# Bos taurus H2AZ1 Histone H2A.Z

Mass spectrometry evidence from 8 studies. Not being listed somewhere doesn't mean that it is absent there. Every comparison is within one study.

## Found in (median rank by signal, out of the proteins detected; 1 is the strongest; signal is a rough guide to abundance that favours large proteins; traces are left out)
* blastocyst  rank 33 of 2300 (1 study)
* myoblasts  rank 58 of 4800 (1 study)
* milk  rank 160 of 400 (1 study)
* cottage cheese (microbial community with Bos taurus)  rank 270 of 700 (1 study)
* MDBK cells (Bos taurus with Caprine alphaherpesvirus 1)  rank 980 of 3100 (1 study)
* arcuate nucleus  rank 1200 of 4300 (1 study)
* MDBK cells  rank 1000 of 3100 (1 study)
* rumen epithelium  rank 1600 of 3000 (1 study)

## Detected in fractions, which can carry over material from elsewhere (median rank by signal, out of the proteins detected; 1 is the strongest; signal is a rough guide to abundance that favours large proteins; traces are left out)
* bone, hydroxylamine extract of residue  rank 68 of 290 (1 study)

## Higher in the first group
* TNFα/IL-6/sIL-6R cytokines vs untreated — culture medium of knee articular cartilage explants from 1-2-week-old calves — 2.4x (n=3)
* mechanical injury vs uninjured — culture medium of knee articular cartilage explants from 1-2-week-old calves — 2.9x (n=3)
* injury plus cytokines vs untreated — culture medium of knee articular cartilage explants from 1-2-week-old calves — 5.7x (n=3)